# CPR5 – Peptidyl-prolyl cis-trans isomerase D, Saccharomyces cerevisiae

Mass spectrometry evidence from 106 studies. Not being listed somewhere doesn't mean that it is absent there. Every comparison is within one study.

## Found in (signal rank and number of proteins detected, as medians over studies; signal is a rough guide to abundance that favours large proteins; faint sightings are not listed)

  colonies	#370 of 2500 (1 study)
  cultured cells	#580 of 2800 (90 studies, middle half 430 to 850)
  meiotic cells	#600 of 2600 (1 study)

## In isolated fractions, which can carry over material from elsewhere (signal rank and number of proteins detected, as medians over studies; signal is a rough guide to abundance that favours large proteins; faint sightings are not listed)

  cultured cells, 6,000 g pellet	#150 of 4000 (1 study)
  cultured cells, vacuoles	#120 of 2000 (3 studies, 110 to 300)
  cultured cells, 1,000 g pellet	#230 of 3900 (1 study)
  cultured cells, 3,000 g pellet	#240 of 3900 (1 study)
  cultured cells, 12,000 g pellet	#270 of 3600 (1 study)
  cultured cells, mitochondria	#410 of 3000 (3 studies, 320 to 1000)
  cultured cells, nucleus	#440 of 3400 (2 studies, 280 to 610)
  cultured cells, ER membranes, Rtn1 immunoisolation	#310 of 1600 (1 study)
  cultured cells, 24,000 g pellet	#580 of 3400 (1 study)
  cultured cells, soluble fraction	#520 of 2700 (2 studies, 300 to 740)

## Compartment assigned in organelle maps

  endoplasmic reticulum	yeast cells

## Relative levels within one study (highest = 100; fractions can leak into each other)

  fractions of cultured cells: ER membranes, Rtn1 immunoisolation 100, whole 33, crude membranes 19, carbonate-washed membranes 10
  fractions of cultured cells: 30 kDa filter retentate 100, 50 kDa filter retentate 74, 100 kDa filter retentate 29
  fractions of cultured cells: 6,000 g pellet 100, 1,000 g pellet 77, 3,000 g pellet 75, 12,000 g pellet 42, down to cytosol 1

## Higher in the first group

  desiccated and rehydrated soluble fraction vs total lysate — clarified lysate of Saccharomyces cerevisiae BY4742 cells from log-phase culture — 3-fold (n=3)
  prior heat shock vs no heat shock, 1 h glucose starvation — haploid Saccharomyces cerevisiae cells grown in SCD medium — 1.6-fold (n=4)

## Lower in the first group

  two-compartment scale-down system with glucose gradients vs single well-mixed chemostat — glucose-limited chemostat cultures of Saccharomyces cerevisiae CEN.PK113-7D — 1.6-fold (n=18)
  Hsf1 depletion with Msn2/Msn4 deletion vs wild type, at 37 °C for 60 min — Saccharomyces cerevisiae cells — 11-fold (n=3)
  Hsf1 depletion with Msn2/Msn4 deletion vs control strain, at 37 °C for 30 min — Saccharomyces cerevisiae anchor-away strain cells — 2.3-fold (n=3)

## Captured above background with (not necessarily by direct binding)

  Tom6 Pfa trap-peptide pull-down vs cysteine-blocked control beads — pull-downs with peptide-coupled SulfoLink beads from cytosolic fractions of Saccharomyces cerevisiae grown on glycerol medium — 3.1-fold (n=3)